## Gossypium hirsutum monodehydroascorbate reductase (NADH) (LOC107925660)

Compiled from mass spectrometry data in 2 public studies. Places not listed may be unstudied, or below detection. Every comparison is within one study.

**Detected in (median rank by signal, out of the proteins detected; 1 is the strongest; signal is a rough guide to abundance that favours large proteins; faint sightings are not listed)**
- mature pollen; #58 of 4400 (1 study)
- pollen, binucleate microspore stage; #140 of 4500 (1 study)
- anther; #170 of 3100 (1 study)
- pollen, uninucleate microspore stage; #250 of 4400 (1 study)
- pollen, tetrad stage; #270 of 4400 (1 study)
- leaf; #320 of 3000 (1 study)
- pollen; #200 of 810 (1 study)